Title: Mus musculus Wdr7 – WD repeat-containing protein 7

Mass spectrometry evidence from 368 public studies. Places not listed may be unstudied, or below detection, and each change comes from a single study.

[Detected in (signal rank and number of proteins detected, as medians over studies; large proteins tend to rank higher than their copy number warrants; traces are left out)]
  primary neurons	#330 of 9200 (1 study)
  medial prefrontal cortex	#190 of 2400 (1 study)
  cultured hippocampal neurons	#270 of 4400 (1 study)
  prefrontal cortex	#320 of 5600 (4 studies, 150 to 490)
  thalamus	#390 of 5200 (2 studies, 280 to 500)
  cortex	#320 of 2500 (5 studies, 290 to 3800)
  hippocampus	#440 of 4000 (46 studies, middle half 300 to 610)
  striatum	#500 of 4900 (10 studies, middle half 460 to 760)
  brain	#490 of 4400 (47 studies, middle half 330 to 930)
  reticulocytes	#380 of 2500 (1 study)
  ventral tegmental area	#440 of 3200 (1 study)
  cerebral cortex	#510 of 4400 (16 studies, middle half 340 to 680)
  hippocampal graft (Homo sapiens with Mus musculus)	#690 of 7600 (1 study)
  midbrain	#600 of 5100 (1 study)
  hippocampal neurons	#790 of 7300 (2 studies, 530 to 1100)
  mixed forebrain culture	#540 of 3300 (1 study)
  frontal cortex	#680 of 5400 (2 studies, 670 to 700)
  corpus callosum	#740 of 5100 (2 studies, 330 to 1200)
  hypothalamus	#690 of 3900 (9 studies, middle half 600 to 1100)
  dentate gyrus	#760 of 3800 (2 studies, 640 to 870)
  olfactory bulb	#740 of 3600 (3 studies, 580 to 750)
  adipose tissue	#1000 of 6500 (1 study)
  neural retina	#1000 of 6200 (2 studies, 820 to 1200)
  caudate putamen	#500 of 1500 (1 study)
  motor cortex	#590 of 2100 (1 study)
  forebrain	#960 of 4700 (2 studies, 580 to 1300)
  cerebellum	#890 of 3500 (12 studies, middle half 820 to 1300)
  medial forebrain bundle	#600 of 1500 (1 study)
  ventral mesencephalon	#620 of 1500 (1 study)
  Purkinje cells	#840 of 2600 (1 study)
  muscle	#970 of 3500 (1 study)
  nucleus accumbens	#680 of 1700 (4 studies, 530 to 840)
  cortical neurons	#1200 of 5200 (8 studies, middle half 960 to 1800)
  cortical neurons (Mus musculus with West Nile virus)	#1200 of 4800 (1 study)
  hippocampal CA pyramidal cell layer	#1000 of 3800 (1 study)
  retina	#1100 of 4400 (13 studies, middle half 850 to 1300)
  cortico-hippocampal neurons	#1100 of 3800 (1 study)
  embryo head	#1500 of 7400 (1 study)
  brainstem	#1300 of 5000 (2 studies, 1200 to 1300)
  spinal cord	#1100 of 3300 (5 studies, 680 to 1200)
  dentate gyrus granule cell layer	#1300 of 3700 (1 study)
  dorsal root ganglion	#1900 of 7900 (3 studies, 1600 to 2100)
  circle of Willis	#1400 of 4000 (1 study)
  brain endothelial cells	#2000 of 7200 (1 study)
  MH22a cells	#1900 of 6300 (1 study)
  alveolar macrophages	#1500 of 4000 (1 study)
  pancreatic islets	#2000 of 7200 (4 studies, 1700 to 2500)
  spermatocytes	#2000 of 7000 (1 study)
  thoracic aorta	#2200 of 7900 (1 study)
  gonadal adipose tissue	#2000 of 6400 (1 study)
  round spermatids	#2300 of 7000 (1 study)
  sciatic nerve	#2200 of 6700 (4 studies, 1500 to 3700)
  glomeruli	#2700 of 9700 (1 study)
  hippocampal slice culture	#1200 of 1800 (1 study)
  subcutaneous adipose tissue	#2700 of 8700 (1 study)
  nucleus pulposus	#1900 of 4300 (1 study)
  large intestine	#2500 of 7300 (1 study)
  macrophages	#2300 of 5500 (2 studies, 1700 to 2800)
  visceral adipose tissue	#2900 of 8700 (1 study)
  N9 microglia	#2500 of 6300 (1 study)
  podocytes	#2700 of 7400 (1 study)
  MIN6 cells	#2400 of 5600 (2 studies, 2000 to 2800)
  NSC-34 cells	#2600 of 6300 (1 study)
  preosteoclasts	#2400 of 5600 (1 study)
  osteoclasts	#1900 of 3400 (1 study)
  mini-oocytes	#2600 of 6000 (1 study)
  cortical astrocytes	#2700 of 6500 (1 study)
  liver sinusoidal endothelial cells	#2700 of 6500 (1 study)
  spermatogonia	#2900 of 7300 (1 study)
  Hoxb8-derived macrophages	#2400 of 5100 (2 studies, 2200 to 2700)
  B16-F10 cells	#2900 of 7400 (1 study)
  BV-2 cells	#3100 of 8100 (1 study)
  brown adipose tissue	#2800 of 6300 (2 studies, 2200 to 3500)
  B cells	#3000 of 6800 (2 studies, 2400 to 3600)
  forebrain excitatory neurons	#2500 of 4700 (1 study)
  oocytes	#2500 of 4700 (2 studies, 2500 to 2600)
  liver endothelial cells	#2400 of 4100 (1 study)
  kidney tubules	#2800 of 5600 (1 study)
  ML-1 cells	#3200 of 7000 (1 study)
  lung adenocarcinoma cells	#2800 of 5500 (1 study)
  immortalized macrophages	#2700 of 4900 (1 study)
  lung fibroblasts	#3200 of 7100 (1 study)
  testis	#3100 of 6600 (6 studies, 1000 to 6000)
  glomerulus	#3300 of 7200 (2 studies, 1900 to 4700)
  left ventricle	#2700 of 4800 (2 studies, 2300 to 3000)
  lung neutrophils	#2500 of 4200 (1 study)
  bone marrow-derived macrophages	#3100 of 6300 (6 studies, 1300 to 3200)
  right ventricle	#2800 of 4900 (2 studies, 2700 to 2900)
  B16 cells	#3000 of 5600 (1 study)
  kidney	#3100 of 5800 (14 studies, middle half 2000 to 3500)
  astrocytes	#3400 of 6800 (2 studies, 3000 to 3900)
  inhibitory forebrain neurons	#2600 of 3800 (1 study)
  left atrium	#3100 of 5300 (2 studies, 2900 to 3300)
  bone marrow	#3700 of 7600 (2 studies, 2100 to 5400)
  heart left ventricle	#3000 of 5000 (1 study)
  spinal cord stem cell cultures	#3000 of 4900 (1 study)
  liver-recruited macrophages	#2900 of 4600 (1 study)
  cultured microglia	#3600 of 7000 (1 study)
  heart	#3200 of 5500 (4 studies, 1800 to 4800)
  IMG microglial cells	#3800 of 7700 (2 studies, 3500 to 4100)
  ovary	#3900 of 7900 (1 study)
  activated B cells	#3900 of 7800 (2 studies, 2800 to 4900)
  gonadal white adipocytes	#3800 of 7600 (1 study)
  mIMCD3 cells	#3200 of 5400 (1 study)
  full-grown oocytes	#2900 of 4200 (1 study)
  embryo	#3400 of 5700 (1 study)
  right atrium	#3300 of 5500 (2 studies, 3000 to 3700)
  microglia	#3500 of 6100 (6 studies, 1800 to 4400)
  bone marrow neutrophils	#3000 of 4200 (1 study)
  embryonic cerebral cortex	#3600 of 6200 (2 studies, 3400 to 3700)
  spinal cord macrophages	#4200 of 8400 (1 study)
  pluripotent stem cells	#3900 of 7000 (1 study)
  kidney glomerulus	#4400 of 8800 (1 study)
  spleen	#4200 of 8100 (7 studies, 1800 to 4800)
  cancer-associated fibroblasts	#3500 of 5500 (1 study)
  lung	#3900 of 7000 (9 studies, middle half 3400 to 4500)
  liver	#3900 of 6900 (20 studies, middle half 2900 to 4600)
  immortalized bone marrow-derived macrophages	#3800 of 6300 (1 study)
  colon epithelial cells	#4200 of 7700 (1 study)
  Hepa 1-6 cells	#4400 of 7800 (1 study)
  anterior presomitic mesoderm	#4300 of 7500 (1 study)
  embryonic stem cells	#4000 of 6400 (6 studies, 2000 to 4800)
  CD8+ T cells	#4400 of 7700 (3 studies, 4200 to 5200)
  subcutaneous white adipose tissue	#4000 of 6100 (3 studies, 1800 to 5400)
  RAW264.7 cells	#4000 of 6200 (1 study)
  splenic red pulp macrophages	#4100 of 6400 (1 study)
  somites	#4400 of 7500 (1 study)
  epididymal white adipose tissue	#4300 of 6700 (2 studies, 4000 to 4700)
  stomach	#4700 of 7700 (3 studies, 2100 to 5100)
  cardiac outflow tract	#4300 of 6200 (1 study)
  femur	#4300 of 6200 (1 study)
  posterior presomitic mesoderm	#4700 of 7400 (1 study)
  C2C12 cells	#4600 of 7200 (1 study)
  colon	#5200 of 8800 (3 studies, 3600 to 5300)
  pancreas	#4800 of 7400 (2 studies, 4500 to 5000)
  embryonic fibroblasts	#4800 of 6900 (7 studies, 2800 to 5500)
  CD4+ T cells	#4800 of 7100 (1 study)
  fibroblasts	#5300 of 7900 (1 study)
  blood progenitor cells	#5500 of 8300 (1 study)
  thymus	#5600 of 8000 (1 study)

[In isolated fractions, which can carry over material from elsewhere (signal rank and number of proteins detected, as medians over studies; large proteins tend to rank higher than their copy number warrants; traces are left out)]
  hippocampus, FACS-sorted mossy fiber synaptosomes	#140 of 2400 (1 study)
  brain, synaptic vesicles	#190 of 3100 (1 study)
  brain, synaptoneurosomes	#230 of 4300 (1 study)
  brain, membranes	#250 of 3900 (3 studies, 220 to 940)
  cerebral cortex, synaptoneurosomes	#380 of 5500 (2 studies, 260 to 500)
  striatum synaptosomes, synaptosomes	#270 of 2500 (1 study)
  cerebral cortex, synaptosomes	#490 of 6400 (2 studies, 190 to 800)
  synaptosomes	#340 of 2300 (2 studies, 310 to 380)
  spinal cord, insoluble fraction	#480 of 3800 (1 study)
  brain, synaptosomes	#340 of 1800 (1 study)
  retina, membranes	#560 of 4200 (1 study)
  striatum, synaptosomes	#770 of 7800 (1 study)
  forebrain, integral membranes	#400 of 1900 (1 study)
  hippocampus, cytosol	#790 of 7800 (1 study)
  striatum, synaptic mitochondria	#300 of 1000 (1 study)
  hippocampus, synaptosomes	#670 of 4900 (4 studies, 150 to 880)
  brain, mitochondria	#520 of 2700 (2 studies, 480 to 550)
  hippocampus, P2 membrane fraction	#550 of 2900 (1 study)
  cortical neurons, membranes	#480 of 2100 (1 study)
  cortical neuron neurites, neurites	#720 of 4500 (1 study)
  frontal cortex, synaptosomes	#590 of 2800 (1 study)
  cerebral cortex, synaptic fraction	#480 of 1700 (1 study)
  striatum, synaptic membranes	#630 of 2700 (2 studies, 520 to 730)
  inferior colliculus, synaptosome-enriched P2 fraction	#860 of 4700 (1 study)
  cerebral cortex, cytosol	#1200 of 8200 (1 study)
  brain, extracellular vesicles	#1000 of 3700 (1 study)
  cortical neuron soma, soma	#1300 of 5800 (1 study)

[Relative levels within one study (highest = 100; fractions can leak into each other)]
  brain 100, kidney 19, liver 14
  BV-2 cells 100, cultured microglia 62, microglia 11
  brain 100, kidney 37, liver 29
  brain 100, heart 40, subcutaneous white adipose tissue 16, lung 14, down to small intestine 7
  dorsal spinal cord 100, sciatic nerve 44, dorsal root ganglion 40, paw skin 8
  fractions of neural stem cells: cytosol 100, whole 74, nucleus 35

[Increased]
  rapamycin vs no rapamycin, both with anti-IgM + anti-CD40 + IL-4, in primary B cells from mouse lymph nodes, activated in culture: 1.7x (n=3)
  TLR9 ligand added vs none, in wild-type B cells stimulated with anti-IgM and anti-CD40, in splenic CD23+ B cells from mice, purified and stimulated in vitro: 1.5x (n=4)
  TLR9 ligand added vs none, in Rock1 knockout B cells stimulated with anti-IgM and anti-CD40, in splenic CD23+ B cells from mice, purified and stimulated in vitro: 1.5x (n=4)
  Compound 27 Elovl1 inhibitor (7 days) vs vehicle, in membrane fraction of bone marrow cells from INR leukemic mice co-cultured with bone marrow endothelial cells: 1.9x (n=3)
  Candida albicans infection (5 days) vs PBS injection, in flow-sorted bone marrow neutrophils of adult mice: 2x (n=3)
  4 weeks vs 1 week of age, in brain of C57BL/6J mice: 2.1x (n=9)
  DSS colitis day 10 vs healthy, in decellularized extracellular matrix of colon from mice: 2.1x (n=5)
  Ctu1 knockout vs control, both with 50 nM rapamycin, in mouse EPP2 pancreatic cancer cells with doxycycline-induced Cas9: 1.5x (n=5)
  Elp3 knockout vs control, both with 50 nM rapamycin, in mouse EPP2 pancreatic cancer cells with doxycycline-induced Cas9: 1.7x (n=5)
  ethanol vs untreated, in wild-type cells, in mouse kidney medullary (KM) cells: quantified only in WT EtOH (n=3)
  ethanol vs untreated, in Bbs4 knockout cells, in mouse kidney medullary (KM) cells: quantified only in Bbs4 KO EtOH (n=3)
  hepatocyte-specific Atg7 knockout vs control, in cytoplasmic fraction of livers from 3-month-old C57BL/6 mice: 2.6x
  4F mini-oocytes (day 21) vs in vivo fully grown oocytes, in oocyte-like cells (mini-oocytes) induced in culture from mouse embryonic stem cells vs fully grown oocytes collected from ovaries of mice: 2.1x (n=3)
  8F mini-oocytes (day 21) vs in vivo fully grown oocytes, in oocyte-like cells (mini-oocytes) induced in culture from mouse embryonic stem cells vs fully grown oocytes collected from ovaries of mice: 1.6x (n=3)
  E15.5 vs E14, in neocortex lysate of CD-1 mice: 1.9x (n=3)

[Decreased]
  LPS + IL-4 stimulation vs naive, in primary B cells from mouse lymph nodes, activated in culture: 2.4x (n=3)
  activated vs naive, in primary B cells from mouse lymph nodes: 4.5x (n=3)
  LPS and IL-4 (24 h) vs naive, in CD19+ B cells sorted from lymph nodes of adult C57BL/6 mice: 1.9x (n=3)
  anti-CD40 (40 h) vs naive, in B cells purified from lymph nodes of adult C57BL/6 mice: 2.1x (n=3)
  anti-CD40 + IL-4 (40 h) vs naive, in B cells purified from lymph nodes of adult C57BL/6 mice: 1.6x (n=3)
  anti-IgM (40 h) vs naive, in B cells purified from lymph nodes of adult C57BL/6 mice: 2.5x (n=3)
  anti-IgM + anti-CD40 (40 h) vs naive, in B cells purified from lymph nodes of adult C57BL/6 mice: 2.1x (n=3); this study has 2 more such comparisons
  wild-type C. rodentium-attached cells (6 dpi) vs uninfected, in EpCAM+ colonic epithelial cells sorted from distal colon of C57BL/6 mice: 1.5x (n=3)
  CRM12 C. rodentium-attached cells (6 dpi) vs uninfected, in EpCAM+ colonic epithelial cells sorted from distal colon of C57BL/6 mice: 1.6x (n=3)
  Clpp knockout plus Lonp1 knockdown vs control, in immortalized mouse embryonic fibroblasts: 1.6x (n=3)
  IgE and IL-4 vs untreated, in cultured primary mouse mast cells: 1.7x (n=4)
  postnatal day 15 vs day 10, in oocytes isolated from mouse ovaries: 2.1x (n=6)
  Mfn2 knockout vs control, at 8 weeks, in YFP-high sorted Purkinje neurons of mice: 1.7x (n=3)
  NHWD870 (4 mg/kg, 3 weeks) vs untreated, in testis of six-week-old male C57 mice: 1.4x (n=3)

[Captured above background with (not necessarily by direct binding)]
  Advillin-Cre TurboID vs Cre-negative control, both given biotin water, in streptavidin pull-downs from plantar paw skin of adult mice fed biotin water: quantified only in TurboID peripheral terminals (n=9)
  wild-type Cplx4 peptide pull-down vs SNARE-binding-deficient mutant Cplx4 peptide pull-down, in Cplx4 peptide affinity purifications from detergent extracts of adult mouse retina: 2.8x (n=6, technical repeats)

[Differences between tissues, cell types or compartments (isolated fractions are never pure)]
  brain capillary fraction vs whole brain lysate, in Mus musculus: 3.5x lower (n=4)
  isolated brain endothelial cells vs full brain tissue, in Mus musculus: 14x lower (n=4)
  cerebellum vs hippocampus, males, in Mus musculus synaptic membranes: 1.7x higher (n=4)
  dorsal spinal cord vs dorsal root ganglia, in Mus musculus: 2.5x higher (n=6)
  kidney vs brain, in Mus musculus: 5.2x lower (n=2)
  kidney vs brain, in Mus musculus: 2.8x lower (n=2)
  liver vs brain, in Mus musculus: 7.3x lower (n=2)
  liver vs brain, in Mus musculus: 3.5x lower (n=2)
  nucleus vs whole cell input, in mouse neural stem cells: 2.2x lower (n=4)
  nucleus vs cytosol, in mouse neural stem cells: 2.9x lower (n=4)

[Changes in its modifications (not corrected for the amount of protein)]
  S1455 phosphorylation (Q920I9): ruxolitinib and EPO vs EPO alone, wild-type JAK2, in mouse Ba/F3 pro-B cells expressing JAK2: 1.6x lower (n=4)
  S658 phosphorylation (Q920I9): pilocarpine-induced status epilepticus vs mock treatment, both 4 h after, diazepam given to both, in hippocampus of adult male C57BL/6N mice: 1.5x lower (n=4)
  S772 phosphorylation (Q920I9): high KCl (56 mM, 5 min) vs low KCl (5.6 mM, 5 min), in cultured hippocampal neurons from mouse embryos (DIV21): 1.9x higher (n=4)
  S776 phosphorylation (Q920I9): TrkC D240A;D242A knock-in vs wild type, in cortex of 4-6 week-old mice: 1.4x higher (n=4)
  S935 phosphorylation (Q920I9): dexamethasone vs untreated, both unstimulated, in mouse 3T3-L1 adipocytes differentiated in culture: 4.8x lower (n=4)
  S935 phosphorylation (Q920I9): antimycin A vs untreated, both unstimulated, in mouse 3T3-L1 adipocytes differentiated in culture: 3.4x lower (n=4)
  S935 phosphorylation (Q920I9): 450 mOsm/l medium vs 350 mOsm/l control, both at 37 °C, in quiescent primary lung fibroblasts from mice, grown to confluence in culture: 1.3x lower (n=2)
  S935 phosphorylation (Q920I9): 32 °C vs 37 °C, both in 350 mOsm/l medium, in quiescent primary lung fibroblasts from mice, grown to confluence in culture: 2.2x higher (n=2)
  T1162 phosphorylation (Q920I9): dexamethasone vs untreated, both unstimulated, in mouse 3T3-L1 adipocytes differentiated in culture: 5.2x higher (n=4)
  T926 phosphorylation (Q920I9): TrkC D240A;D242A knock-in vs wild type, in cortex of 4-6 week-old mice: 1.3x higher (n=4)